Title: acadvl Very long-chain specific acyl-CoA dehydrogenase, mitochondrial in Danio rerio [Q7T2C2]

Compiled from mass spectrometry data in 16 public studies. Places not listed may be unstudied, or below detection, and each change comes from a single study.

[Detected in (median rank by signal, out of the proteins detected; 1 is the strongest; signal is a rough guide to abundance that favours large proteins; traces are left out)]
* ventricle: no. 22 of 5000 (1 study)
* atrium: no. 36 of 5300 (1 study)
* heart: no. 57 of 1200 (1 study)
* heart ventricle: no. 40 of 440 (1 study)
* heart atrium: no. 140 of 830 (1 study)
* liver: no. 340 of 3000 (2 studies, 180 to 500)
* sperm: no. 720 of 4700 (1 study)
* larval trunk: no. 810 of 5700 (1 study)
* larva: no. 670 of 3700 (2 studies, 640 to 700)
* embryo: no. 580 of 1500 (1 study)
* testis: no. 570 of 1100 (1 study)
* gastrointestinal tract: no. 840 of 1700 (1 study)
* endothelial cells: no. 1100 of 2000 (1 study)
* eye: no. 1300 of 2700 (1 study)
* PAC2 cells: no. 2100 of 6400 (1 study)

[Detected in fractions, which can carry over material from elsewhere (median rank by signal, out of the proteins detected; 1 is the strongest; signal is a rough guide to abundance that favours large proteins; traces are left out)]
* skeletal muscle, mitochondria: no. 72 of 1100 (1 study)
* heart ventricle, half-decellularized extracellular matrix: no. 48 of 370 (1 study)
* heart ventricle, decellularized extracellular matrix: no. 49 of 360 (1 study)

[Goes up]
* zebrafish PAC2 embryonic cell line cultured cells | day 28 (late stationary phase) vs day 4 (early exponential phase) | 1.5× (n=3)
* zebrafish PAC2 embryonic cell line cultured cells | day 18 (early stationary phase) vs day 7 (mid-exponential phase) | 1.5× (n=3)

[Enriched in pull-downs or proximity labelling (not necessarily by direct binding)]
* BONCAT (DBCO-agarose click) pull-downs from whole zebrafish larvae | AHA-labeled (12 h, day) vs unlabeled control | 6.5× (n=3)